== Xenopus laevis ywhaz 14-3-3 protein zeta ==

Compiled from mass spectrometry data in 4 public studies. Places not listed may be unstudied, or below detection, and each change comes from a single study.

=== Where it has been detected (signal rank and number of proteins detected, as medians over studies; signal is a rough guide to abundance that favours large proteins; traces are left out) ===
oocytes | #180 of 5100 (1 study)
animal cap blastomeres | #360 of 740 (1 study)

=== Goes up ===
UV-C irradiated DNA vs untreated DNA — sperm chromatin re-isolated from Xenopus laevis egg extract — 2.3x (n=4)

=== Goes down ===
dexamethasone (16 h) vs not induced — Xenopus laevis A6-MCI kidney epithelial cells (inducible Multicilin) — 1.6x (n=3)
dexamethasone (24 h) vs not induced — Xenopus laevis A6-MCI kidney epithelial cells (inducible Multicilin) — 1.8x (n=3)